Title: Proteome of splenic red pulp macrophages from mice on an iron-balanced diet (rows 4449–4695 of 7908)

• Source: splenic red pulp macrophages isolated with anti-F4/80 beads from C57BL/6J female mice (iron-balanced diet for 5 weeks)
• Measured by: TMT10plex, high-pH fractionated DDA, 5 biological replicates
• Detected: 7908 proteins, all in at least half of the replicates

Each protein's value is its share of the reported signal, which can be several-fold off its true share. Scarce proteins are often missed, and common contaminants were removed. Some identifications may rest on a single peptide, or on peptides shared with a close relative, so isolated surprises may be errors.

Cdc123 (Translation initiation factor eIF2 assembly protein) [Q8CII2]: 36 ppm; Ttyh3 (Protein tweety homolog 3) [Q6P5F7]: 36 ppm; Mthfd2 (Bifunctional methylenetetrahydrofolate dehydrogenase/cyclohydrolase, mitochondrial) [P18155]: 36 ppm; Cntln (Centlein) [A2AM05]: 36 ppm; Polr1g (DNA-directed RNA polymerase I subunit RPA34) [Q76KJ5]: 36 ppm; Ogfr (Opioid growth factor receptor) [Q99PG2]: 36 ppm; Rps6ka2 (Ribosomal protein S6 kinase alpha-2) [Q9WUT3]: 36 ppm; Ubac2 (Ubiquitin-associated domain-containing protein 2) [Q8R1K1]: 36 ppm; Ddx56 (DEAD (Asp-Glu-Ala-Asp) box polypeptide 56) [Q5SVX3]: 36 ppm; Hspa13 (Heat shock 70 kDa protein 13) [Q8BM72]: 36 ppm; Nelfa (Negative elongation factor A) [Q8BG30]: 36 ppm; Erc1 (ELKS/Rab6-interacting/CAST family member 1) [V9GXP8]: 35 ppm; Senp6 (Sentrin-specific protease 6) [F6Z9A1]: 35 ppm; Cnot7 (CCR4-NOT transcription complex subunit 7) [Q543X5]: 35 ppm.
Slc39a7 (Solute carrier family 39) [A0A068BIT0]: 35 ppm; Mepce (7SK snRNA methylphosphate capping enzyme) [Q8K3A9]: 35 ppm; Zmiz1 (Zinc finger MIZ domain-containing protein 1) [Q6P1E1]: 35 ppm; Taf6l (TAF6-like RNA polymerase II p300/CBP-associated factor-associated factor 65 kDa subunit 6L) [A0A087WQC4]: 35 ppm; Snupn (Snurportin-1) [Q80W37]: 35 ppm; Mllt3 (Protein AF-9) [A2AM29]: 35 ppm; Slc35b2 (Adenosine 3'-phospho 5'-phosphosulfate transporter 1) [Q91ZN5]: 35 ppm; Zfp706 (Zinc finger protein 706) [B2RVQ7]: 35 ppm; Nfatc1 (Nuclear factor of activated T-cells c1 isoform IA-IXL) [B5B2N2]: 35 ppm; Stx3 (Syntaxin-3) [Q64704]: 35 ppm; Ptafr (Platelet-activating factor receptor) [Q62035]: 35 ppm; Stx18 (Syntaxin-18) [Q8VDS8]: 35 ppm; Bid (BH3-interacting domain death agonist) [P70444]: 35 ppm; Commd9 (COMM domain-containing protein 9) [Q8K2Q0]: 35 ppm.
Ell (RNA polymerase II elongation factor ELL) [O08856]: 35 ppm; Dnajc24 (DnaJ homolog subfamily C member 24) [A2A4A1]: 35 ppm; Dok1 (Docking protein 1) [P97465]: 35 ppm; Rnf123 (E3 ubiquitin-protein ligase RNF123) [Q5XPI3]: 35 ppm; Akr1b8 (Aldose reductase-related protein 2) [P45377]: 35 ppm; Trim30a (Tripartite motif-containing protein 30A) [P15533]: 35 ppm; Ttf1 (Transcription termination factor 1) [Q62187]: 35 ppm; Gale (UDP-glucose 4-epimerase) [Q8R059]: 35 ppm; Cers2 (Ceramide synthase 2) [D3YTM0]: 35 ppm; Mettl6 (tRNA N(3)-cytidine methyltransferase METTL6) [Q8BVH9]: 35 ppm; Arfrp1 (ADP-ribosylation factor-related protein 1) [Q8BXL7]: 35 ppm; Kbtbd2 (Kelch repeat and BTB domain-containing protein 2) [G3X9X1]: 35 ppm; Hcar2 (G protein-coupled receptor 109A) [Q0VBA6]: 35 ppm; Mcl1 (Induced myeloid leukemia cell differentiation protein Mcl-1 homolog) [P97287]: 35 ppm.
Tmem254 (Transmembrane protein 254) [P0DN89]: 35 ppm; Cblb (Casitas B-lineage lymphoma b) [B9EKI5]: 35 ppm; Ndor1 (NADPH-dependent diflavin oxidoreductase 1) [A2AI05]: 35 ppm; Tm6sf1 (Transmembrane 6 superfamily member 1) [D3YX52]: 35 ppm; Ifrd2 (Interferon-related developmental regulator 2) [Q9D8U0]: 35 ppm; Mafk (Transcription factor MafK) [Q3UP84]: 35 ppm; Inpp5a (Inositol polyphosphate-5-phosphatase A) [Q7TNC9]: 35 ppm; Tlr4 (Toll-like receptor 4) [L0CL36]: 35 ppm; Tm9sf1 (Transmembrane 9 superfamily member) [D3YWH4]: 35 ppm; Ndufb7 (NADH dehydrogenase [ubiquinone] 1 beta subcomplex subunit 7) [Q9CR61]: 35 ppm; Znf622 (Cytoplasmic 60S subunit biogenesis factor ZNF622) [Q91VY9]: 35 ppm; Marcks (Myristoylated alanine-rich C-kinase substrate) [P26645]: 35 ppm; Mlst8 (Target of rapamycin complex subunit LST8) [Q9DCJ1]: 35 ppm; Fahd2a (Oxaloacetate tautomerase Fahd2a, mitochondrial) [Q3TC72]: 35 ppm.
Zfyve16 (Zinc finger FYVE domain-containing protein 16) [Q80U44]: 35 ppm; Kif3b (Kinesin-like protein) [Q3UHC4]: 35 ppm; Ttc39a (Tetratricopeptide repeat protein 39A) [A2ACP1]: 35 ppm; Morf4l1 (Mortality factor 4-like protein 1) [P60762]: 35 ppm; Usb1 (U6 snRNA phosphodiesterase) [A0A0R4J0E0]: 35 ppm; Armc1 (Armadillo repeat-containing protein 1) [Q9D7A8]: 35 ppm; Eif1ax (Eukaryotic translation initiation factor 1A, X-chromosomal) [Q8BMJ3]: 35 ppm; Dsp (Desmoplakin) [E9Q557]: 35 ppm; Ezh2 (Histone-lysine N-methyltransferase EZH2) [D3Z774]: 35 ppm; Ssfa2 (Sperm-specific antigen 2 homolog) [A2AQD5]: 34 ppm; Gm38303 (Protein Gm38303) [A0A0A6YWW8]: 34 ppm; Lxn (Latexin) [P70202]: 34 ppm; Cd48 (CD48 antigen) [P18181]: 34 ppm; Cwc27 (Spliceosome-associated protein CWC27 homolog) [Q3TKY6]: 34 ppm.
Eri3 (ERI1 exoribonuclease 3) [Q8C460]: 34 ppm; Ube2j1 (Ubiquitin-conjugating enzyme E2 J1) [F6SPK0]: 34 ppm; Sirt7 (NAD-dependent protein deacetylase sirtuin-7) [Q8BKJ9]: 34 ppm; Tyms (Thymidylate synthase) [P07607]: 34 ppm; Ifit3 (Interferon-induced protein with tetratricopeptide repeats 3) [Q5FW82]: 34 ppm; Cers5 (Ceramide synthase 5) [Q9D6K9]: 34 ppm; Ddx50 (ATP-dependent RNA helicase DDX50) [Q99MJ9]: 34 ppm; Ankk1 (Ankyrin repeat and protein kinase domain-containing protein 1) [Q8BZ25]: 34 ppm; Ddx19a (ATP-dependent RNA helicase DDX19A) [Q61655]: 34 ppm; Lsm4 (LSM4 homolog, U6 small nuclear RNA associated (S. cerevisiae), isoform CRA_b) [Q9CY46]: 34 ppm; Slc9a1 (Sodium/hydrogen exchanger) [Q3UDC9]: 34 ppm; Sh2d1a (SH2 domain-containing protein 1A) [O88890]: 34 ppm; Eif4enif1 (Eukaryotic translation initiation factor 4E transporter) [Q9EST3]: 34 ppm; Slc1a3 (Excitatory amino acid transporter 1) [P56564]: 34 ppm.
Cfp (Complement factor properdin) [A2AE15]: 34 ppm; Tor4a (Torsin-4A) [Q8BH02]: 34 ppm; Tha1 (L-threonine aldolase) [Q6XPS7]: 34 ppm; Pik3r6 (Phosphoinositide 3-kinase regulatory subunit 6) [Q3U6Q4]: 34 ppm; Pnpla2 (Patatin-like phospholipase domain-containing protein 2) [Q8BJ56]: 34 ppm; Lysmd2 (LysM and putative peptidoglycan-binding domain-containing protein 2) [G3X915]: 34 ppm; Fndc3b (Fibronectin type III domain-containing protein 3B) [A0A0R4J0H8]: 34 ppm; B2m (Beta-2-microglobulin) [P01887]: 34 ppm; Coro6 (Coronin) [B9EIZ7]: 34 ppm; Fam151a (Protein FAM151A) [Q8QZW3]: 34 ppm; Exoc6b (Exocyst complex component 6B) [A6H5Z3]: 34 ppm; Znf281 (Zinc finger protein 281) [Q99LI5]: 34 ppm; H2-D1 (H-2 class I histocompatibility antigen, D-B alpha chain) [P01899]: 34 ppm; Gimap5 (GTPase IMAP family member 5) [Q8BWF2]: 34 ppm.
Ube2d2 (Ubiquitin-conjugating enzyme E2 D2) [P62838]: 34 ppm; Cbr3 (Carbonyl reductase [NADPH] 3) [Q8K354]: 34 ppm; Tmem120a (Transmembrane protein 120A) [Q8C1E7]: 34 ppm; Pofut2 (GDP-fucose protein O-fucosyltransferase 2) [B2RV73]: 34 ppm; Ndufc2 (NADH dehydrogenase [ubiquinone] 1 subunit C2) [Q9CQ54]: 34 ppm; Nckipsd (NCK-interacting protein with SH3 domain) [Q9ESJ4]: 34 ppm; Man1b1 (Endoplasmic reticulum mannosyl-oligosaccharide 1,2-alpha-mannosidase) [A2AJ15]: 34 ppm; Tfam (Transcription factor A, mitochondrial) [A0A0R4J1N9]: 34 ppm; Tram1 (Translocating chain-associated membrane protein) [Q4FK14]: 34 ppm; Q8VE95 (UPF0598 protein C8orf82 homolog): 34 ppm; Gpatch8 (G patch domain-containing protein 8) [A2A6A1]: 34 ppm; Stxbp1 (Syntaxin-binding protein 1) [O08599]: 34 ppm; Ear2 (Eosinophil cationic protein 2) [P97425]: 34 ppm; Tmem160 (Transmembrane protein 160) [Q9D938]: 34 ppm.
Trim36 (E3 ubiquitin-protein ligase Trim36) [E9Q3A0]: 34 ppm; Smad4 (Mothers against decapentaplegic homolog 4) [P97471]: 34 ppm; Atp1b1 (Sodium/potassium-transporting ATPase subunit beta-1) [P14094]: 34 ppm; Lmf2 (Lipase maturation factor 2) [Q8C3X8]: 34 ppm; Sp4 (Transcription factor Sp4) [K4DI62]: 34 ppm; Snap29 (Synaptosomal-associated protein 29) [Q9ERB0]: 34 ppm; Gorasp1 (Golgi reassembly-stacking protein 1) [Q3TCN5]: 33 ppm; Tmcc3 (Transmembrane and coiled-coil domain protein 3) [Q8R310]: 33 ppm; Uck1 (Uridine kinase) [A2AN37]: 33 ppm; Q8C5K5 (Uncharacterized protein CXorf38 homolog): 33 ppm; Pten (Phosphatidylinositol 3,4,5-trisphosphate 3-phosphatase and dual-specificity protein phosphatase PTEN) [O08586]: 33 ppm; Map4k4 (Mitogen-activated protein kinase kinase kinase kinase 4) [A0A0A6YWM8]: 33 ppm; Peli1 (E3 ubiquitin-protein ligase pellino homolog 1) [Q5SRW7]: 33 ppm; Llph (Protein LLP homolog) [D3YXW1]: 33 ppm.
Ctnna3 (Catenin alpha-3) [Q65CL1]: 33 ppm; Dtd1 (D-aminoacyl-tRNA deacylase 1) [Q9DD18]: 33 ppm; Ptma (Prothymosin alpha) [P26350]: 33 ppm; Tlk2 (Serine/threonine-protein kinase tousled-like 2) [B1ASU9]: 33 ppm; Alkbh8 (tRNA (carboxymethyluridine(34)-5-O)-methyltransferase ALKBH8) [Q80Y20]: 33 ppm; Ubxn8 (UBX domain-containing protein 8) [Q3TTF2]: 33 ppm; Rchy1 (RING finger and CHY zinc finger domain-containing protein 1) [Q9CR50]: 33 ppm; Uqcc1 (Ubiquinol-cytochrome c reductase complex assembly factor 1) [Q9CWU6]: 33 ppm; Jakmip1 (Janus kinase and microtubule-interacting protein 1) [D3Z4U5]: 33 ppm; Ap3s2 (AP-3 complex subunit sigma-2) [Q8BSZ2]: 33 ppm; Cfdp1 (Craniofacial development protein 1) [O88271]: 33 ppm; Naprt (Nicotinate phosphoribosyltransferase) [Q8CC86]: 33 ppm; Fbxl17 (F-box/LRR-repeat protein 17) [Q9QZN1]: 33 ppm; Klhl6 (Kelch-like protein 6) [Q6V595]: 33 ppm.
Pcyox1l (Prenylcysteine oxidase 1-like) [Q8C7K6]: 33 ppm; Zc3hc1 (Nuclear-interacting partner of ALK) [H3BKM2]: 33 ppm; Il6st (Interleukin-6 receptor subunit beta) [Q00560]: 33 ppm; Nup62 (Nuclear pore glycoprotein p62) [Q5FWJ9]: 33 ppm; Heatr3 (HEAT repeat-containing protein 3) [E9PWH6]: 33 ppm; Sept8 (Septin-8) [B1AQY9]: 33 ppm; Atp5pf (ATP synthase peripheral stalk subunit F6, mitochondrial) [P97450]: 33 ppm; Thada (tRNA (32-2'-O)-methyltransferase regulator THADA) [A8C756]: 33 ppm; Aamdc (Mth938 domain-containing protein) [D3YZD8]: 33 ppm; Rabl3 (Rab-like protein 3) [Q9D4V7]: 33 ppm; Rmnd5a (E3 ubiquitin-protein ligase RMND5A) [Q80YQ8]: 33 ppm; Lsm8 (U6 snRNA-associated Sm-like protein LSm8) [Q6ZWM4]: 33 ppm; Tnfaip2 (Tumor necrosis factor alpha-induced protein 2) [D3Z4L9]: 33 ppm; Tmem68 (DGAT1/2-independent enzyme synthesizing storage lipids) [Q9D850]: 33 ppm.
Gtf3c2 (General transcription factor 3C polypeptide 2) [D3Z7I0]: 32 ppm; Zgpat (Zinc finger CCCH-type with G patch domain-containing protein) [Q8VDM1]: 32 ppm; Tf (Serotransferrin) [Q921I1]: 32 ppm; Bag5 (BAG family molecular chaperone regulator 5) [Q8CI32]: 32 ppm; Asf1a (Histone chaperone ASF1A) [Q9CQE6]: 32 ppm; Khnyn (Protein KHNYN) [Q80U38]: 32 ppm; Ddx49 (Probable ATP-dependent RNA helicase DDX49) [Q4FZF3]: 32 ppm; Wdr13 (WD repeat domain 13) [Q32P16]: 32 ppm; Flcn (Folliculin) [Q8QZS3]: 32 ppm; Enpp1 (Ectonucleotide pyrophosphatase/phosphodiesterase 1, isoform CRA_a) [A0A0R4J1Q7]: 32 ppm; Abitram (Protein Abitram) [Q80ZQ9]: 32 ppm; Slfn9 (Schlafen family member 9) [B1ARD6]: 32 ppm; Zc3h14 (Zinc finger CCCH domain-containing protein 14) [Q8BJ05]: 32 ppm; Vps37a (Vacuolar protein sorting-associated protein 37A) [Q8CHS8]: 32 ppm.
Slc25a51 (Mitochondrial nicotinamide adenine dinucleotide transporter SLC25A51) [Q5HZI9]: 32 ppm; Slc30a1 (Solute carrier family 30 (Zinc transporter), member 1) [Q3UM63]: 32 ppm; Gm16286 (MCG141091, isoform CRA_a) [Q9CQX6]: 32 ppm; Fgfr1op2 (FGFR1 oncogene partner 2 homolog) [Q9CRA9]: 32 ppm; Rictor (Rapamycin-insensitive companion of mTOR) [Q6QI06]: 32 ppm; Ap5b1 (AP-5 complex subunit beta-1) [Q3TAP4]: 32 ppm; Polr1e (DNA-directed RNA polymerase I subunit RPA49) [G8JL51]: 32 ppm; Naa35 (N-alpha-acetyltransferase 35, NatC auxiliary subunit) [Q6PHQ8]: 32 ppm; Rnf2 (E3 ubiquitin-protein ligase RING2) [Q9CQJ4]: 32 ppm; Golph3 (Golgi phosphoprotein 3) [Q9CRA5]: 32 ppm; Mcpt8 (Mast cell protease 8) [P43430]: 32 ppm; Etv6 (Transcription factor ETV6) [E9Q8J8]: 32 ppm; Chmp4b (Charged multivesicular body protein 4b) [Q9D8B3]: 32 ppm; Pop4 (Ribonuclease P protein subunit p29) [Q9CR08]: 32 ppm.
Tmem41b (Transmembrane protein 41B) [D6RFP3]: 32 ppm; Bola2 (BolA-like protein 2) [Q8BGS2]: 32 ppm; Iap (IgE-binding protein) [P03975]: 32 ppm; Nudt18 (8-oxo-dGDP phosphatase NUDT18) [Q3U2V3]: 32 ppm; Agpat1 (1-acyl-sn-glycerol-3-phosphate acyltransferase) [A0A0R4J263]: 32 ppm; Bop1 (Ribosome biogenesis protein BOP1) [P97452]: 32 ppm; Dcakd (Dephospho-CoA kinase domain-containing protein) [Q8BHC4]: 32 ppm; Ntaq1 (Protein N-terminal glutamine amidohydrolase) [Q80WB5]: 32 ppm; Ppp1r11 (Protein phosphatase 1 regulatory subunit 11) [A5A4Y9]: 32 ppm; Fuca2 (Plasma alpha-L-fucosidase) [D3YVV4]: 32 ppm; Slc25a19 (Mitochondrial thiamine pyrophosphate carrier) [Q9DAM5]: 32 ppm; Fgd4 (FYVE, RhoGEF and PH domain-containing protein 4) [F8WGX0]: 32 ppm; Satb1 (DNA-binding protein SATB) [E9PVB7]: 32 ppm; Prmt7 (Protein arginine N-methyltransferase 7) [Q922X9]: 32 ppm.
Rhot2 (Mitochondrial Rho GTPase 2) [Q8JZN7]: 32 ppm; Sep15 (15 kDa selenoprotein) [A0A0R4J0K1]: 32 ppm; Dopey1 (Protein dopey-1) [H7BWZ9]: 32 ppm; Ears2 (Nondiscriminating glutamyl-tRNA synthetase EARS2, mitochondrial) [Q9CXJ1]: 32 ppm; Ptpn22 (Tyrosine-protein phosphatase non-receptor type 22) [P29352]: 32 ppm; Scyl3 (Protein-associating with the carboxyl-terminal domain of ezrin) [Q9DBQ7]: 32 ppm; Irak1 (Interleukin-1 receptor-associated kinase 1) [B1AUW6]: 31 ppm; Flt3 (Receptor-type tyrosine-protein kinase FLT3) [Q3UEW6]: 31 ppm; Dnajc1 (DnaJ homolog subfamily C member 1) [Q61712]: 31 ppm; Ints12 (Integrator complex subunit 12) [Q9D168]: 31 ppm; Spast (Spastin) [Q9QYY8]: 31 ppm; Tor1a (Torsin family 1, member A (Torsin A), isoform CRA_a) [Q3TV62]: 31 ppm; Usp32 (Ubiquitin carboxyl-terminal hydrolase 32) [F8VPZ3]: 31 ppm; Zbtb7b (Zinc finger and BTB domain containing 7B) [Q5BJ24]: 31 ppm.
Mllt1 (Btk-PH-domain binding protein) [Q9ERL0]: 31 ppm; Tdp1 (Tyrosyl-DNA phosphodiesterase 1) [B8JJC1]: 31 ppm; Ntpcr (Cancer-related nucleoside-triphosphatase homolog) [D3YXL1]: 31 ppm; Yju2 (Splicing factor YJU2) [Q9D6J3]: 31 ppm; Tuba8 (Tubulin alpha-8 chain) [Q9JJZ2]: 31 ppm; Phyhd1 (Phytanoyl-CoA dioxygenase domain-containing protein 1) [A0A0R4J137]: 31 ppm; Tmem165 (Putative divalent cation/proton antiporter TMEM165) [P52875]: 31 ppm; Iglc2 (Ig lambda-2 chain C region) [P01844]: 31 ppm; Afg3l1 (Mitochondrial inner membrane m-AAA protease component AFG3L1) [Q920A7]: 31 ppm; Srfbp1 (Serum response factor-binding protein 1) [Q9CZ91]: 31 ppm; Cd2bp2 (CD2 antigen cytoplasmic tail-binding protein 2) [Q9CWK3]: 31 ppm; Slit2 (Slit homolog 2 protein) [A0A140T8T2]: 31 ppm; Pacs2 (Phosphofurin acidic cluster sorting protein 2) [E9Q7E9]: 31 ppm; Mak16 (Protein MAK16 homolog) [Q8BGS0]: 31 ppm.
Nfrkb (Nuclear factor related to kappa-B-binding protein) [Q6PIJ4]: 31 ppm; Rab22a (Ras-related protein Rab-22A) [P35285]: 31 ppm; Bap1 (Ubiquitin carboxyl-terminal hydrolase BAP1) [Q99PU7]: 31 ppm; Eng (Endoglin) [F7A1B4]: 31 ppm; Gpatch11 (G patch domain-containing protein 11) [A0A0R4J215]: 31 ppm; Znf48 (Zinc finger protein 48) [Q3US17]: 31 ppm; Tada2b (Protein Tada2b) [D3YW26]: 31 ppm; Ets1 (Protein C-ets-1) [E9PWI8]: 31 ppm; Znf771 (Zinc finger protein 771) [Q8BJ90]: 31 ppm; Tsen34 (tRNA-splicing endonuclease subunit Sen34) [H7BX14]: 31 ppm; Wbscr22 (MCG16714, isoform CRA_d) [Q148S9]: 31 ppm; Slc25a28 (Mitoferrin-2) [Q8R0Z5]: 31 ppm; Chaf1b (Chromatin assembly factor 1 subunit B) [Q9D0N7]: 31 ppm; Prkg1 (cGMP-dependent protein kinase 1) [P0C605]: 31 ppm.
Btbd9 (BTB/POZ domain-containing protein 9) [Q8C726]: 31 ppm; Rbl2 (Retinoblastoma-like protein 2) [Q64700]: 31 ppm; Jade2 (E3 ubiquitin-protein ligase Jade-2) [Q6ZQF7]: 31 ppm; Prmt9 (Putative protein arginine N-methyltransferase 9) [F8WIU7]: 31 ppm; Ptges2 (Prostaglandin E synthase 2) [Q8BWM0]: 31 ppm; Evi5l (Protein Evi5l) [H3BKQ3]: 31 ppm; Pole (DNA polymerase epsilon catalytic subunit A) [Q9WVF7]: 31 ppm; Uck2 (Uridine-cytidine kinase 2) [A0A0B4J1E5]: 31 ppm; Tlr8 (Toll-like receptor 8) [P58682]: 31 ppm.